## Zea mays ZEAMMB73_Zm00001d007215 26S proteasome regulatory subunit 4 homolog A [A0A1D6F4V9]

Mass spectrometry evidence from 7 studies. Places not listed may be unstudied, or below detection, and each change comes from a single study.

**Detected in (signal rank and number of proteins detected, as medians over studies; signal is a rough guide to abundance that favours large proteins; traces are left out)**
• root | #580 of 1600 (4 studies, 400 to 770)
• leaf | #660 of 1600 (2 studies, 640 to 690)
• root (Zea mays with Herbaspirillum seropedicae) | #690 of 1000 (1 study)

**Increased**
• leaves of popcorn maize seedlings of the osmotic-tolerant inbred line 1824-2 | PEG osmotic stress vs control in tolerant line | 1.7x (n=3)
• leaves of popcorn maize seedlings of the osmotic-sensitive inbred line 1877-3 | PEG osmotic stress vs control in sensitive line | 3.1x (n=3)

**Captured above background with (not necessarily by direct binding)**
• streptavidin pull-downs from shoot apices of maize plants treated with biotin vs streptavidin pull-downs from shoot apices of maize non-transgenic plants treated with biotin | FEA3-TurboID pull-down vs non-transgenic pull-down | 2.1x (n=3)
• streptavidin pull-downs from shoot apices of maize plants treated with biotin vs streptavidin pull-downs from shoot apices of maize non-transgenic plants treated with biotin | BAM1D-TurboID pull-down vs non-transgenic pull-down | 2.1x (n=3)